**sufC (Probable ATP-dependent transporter SufC), Escherichia coli**

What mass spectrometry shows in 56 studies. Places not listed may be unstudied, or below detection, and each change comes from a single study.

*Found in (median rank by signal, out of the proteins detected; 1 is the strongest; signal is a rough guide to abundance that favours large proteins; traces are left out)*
- cultured cells (Escherichia coli with Escherichia phage hildybeyeler) [rank 660 of 2400 (1 study)]
- cultured cells (Escherichia coli with Escherichia virus T7) [rank 970 of 2700 (1 study)]
- biofilm [rank 850 of 2100 (2 studies, 670 to 1000)]
- cultured cells [rank 840 of 1900 (48 studies, middle half 630 to 1100)]
- cultured cells (Escherichia coli with Eggerthella lenta) [rank 800 of 1300 (1 study)]
- SNU-C5 cells (Homo sapiens with Escherichia coli) [rank 5800 of 9100 (1 study)]

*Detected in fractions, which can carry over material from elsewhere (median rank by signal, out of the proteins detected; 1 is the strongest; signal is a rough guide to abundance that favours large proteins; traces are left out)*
- cultured cells, soluble fraction [rank 260 of 2100 (1 study)]
- cultured cells, membrane vesicles, gradient fraction 2 [rank 170 of 760 (1 study)]
- cultured cells, soluble high molecular weight fraction [rank 470 of 1800 (1 study)]
- cultured cells, insoluble fraction [rank 560 of 2100 (1 study)]
- cultured cells, protein aggregates [rank 680 of 2400 (1 study)]

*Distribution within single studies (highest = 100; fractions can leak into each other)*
- fractions of cultured cells: membrane vesicles, gradient fraction 2 100, membrane vesicles, gradient fraction 3 71, membrane vesicles, gradient fraction 4 34, membrane vesicles, gradient fraction 11 16, down to membrane vesicles, gradient fraction 8 8

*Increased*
- nanopillar surface NW-850-5 vs smooth titanium control surface — Escherichia coli K12 cells recovered from titanium discs after 24 h — 2.2× (n=3)
- fur deletion vs wild type, anaerobic growth — uropathogenic Escherichia coli CFT073 cells grown in MOPS glucose minimal medium — 1.8× (n=3)
- fur ryhB double deletion vs wild type, anaerobic growth — uropathogenic Escherichia coli CFT073 cells grown in MOPS glucose minimal medium — 2.7× (n=3)
- fur ryhB double deletion vs wild type, aerobic growth — uropathogenic Escherichia coli CFT073 cells grown in MOPS glucose minimal medium — 5.2× (n=3)
- aerobic vs anaerobic growth, wild type — uropathogenic Escherichia coli CFT073 cells grown in MOPS glucose minimal medium — 1.6× (n=3); this study has 4 more such comparisons
- early stationary phase vs exponential phase — Escherichia coli K-12 DH5α cells grown in M9LB medium — 1.6× (n=3)
- lon E240K suppressor vs rnpA49 parent, both at 30 C — Escherichia coli K-12 MG1655 cultures — 1.5× (n=2)
- recA deletion vs wild type, both treated with ciprofloxacin — Escherichia coli ATCC 25922 cultures in LB medium — 1.7× (n=6)
- 2,2'-dipyridyl (iron chelation) vs no chelator, in tusA deletion — Escherichia coli BW25113 cells grown anaerobically in LB with nitrate — 6.2× (n=3)
- K4M* strain vs K4e parental strain, during mevalonate production — engineered formatotrophic Escherichia coli K4 strains carrying the mevalonate pathway plasmid — 2× (n=4)
- evolved K4Me1 vs K4e parental strain, during mevalonate production — engineered formatotrophic Escherichia coli K4 strains carrying the mevalonate pathway plasmid — 1.7× (n=4)
- EPEC-0 infection (2 h) vs uninfected — human SNU-C5 colorectal cancer cells — 2.6× (n=2)
- EPEC-1 infection (2 h) vs uninfected — human SNU-C5 colorectal cancer cells — 9.2× (n=2)
- EPEC-2 infection (2 h) vs uninfected — human SNU-C5 colorectal cancer cells — 7.3× (n=2)
- EPEC-1 TirAA infection (2 h) vs uninfected — human SNU-C5 colorectal cancer cells — 11× (n=2)

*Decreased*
- hfq deletion vs wild type — Escherichia coli K-12 MG1655 cells grown in Gutnick minimal medium and nitrogen-starved for 24 h — 1.4× (n=3)
- nitroxoline-resistant mutant M7 vs wild type — Escherichia coli ATCC 25922 grown to early stationary phase in Mueller-Hinton broth — 3× (n=4)
- 5x rnpA49 amplification vs rnpA49 parent, both at 40 C — Escherichia coli K-12 MG1655 cultures — 1.5× (n=2)
- tusA deletion vs wild type — Escherichia coli BW25113 cells grown anaerobically in LB with nitrate — 2× (n=3)
- mnmA deletion vs wild type — Escherichia coli BW25113 cells grown anaerobically in LB with nitrate — 1.8× (n=3)
- corramycin (0.125x MIC) vs DMSO — Escherichia coli ATCC 25922 cells grown in LB to early stationary phase — 2.2× (n=4)
- evolved K4Me1 vs K4e parental strain — engineered formatotrophic Escherichia coli K4 strains — 1.9× (n=3)
- evolved K4Me2 vs K4e parental strain — engineered formatotrophic Escherichia coli K4 strains — 2.5× (n=3)
- glucose plus casamino acids vs glucose only, wild type — Escherichia coli BW25113 cells grown in M9 minimal medium — 2× (n=3)
- glucose plus casamino acids vs glucose only, argR deletion — Escherichia coli BW25113 cells grown in M9 minimal medium — 1.7× (n=3)
- glucose plus casamino acids vs glucose only, strain LY177 — Escherichia coli cells grown in M9 minimal medium — 1.9× (n=3)

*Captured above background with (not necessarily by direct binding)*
- Resc4 pull-down vs column without bait — soluble lysate of Escherichia coli on Ni-NTA columns — 5.1× (n=2)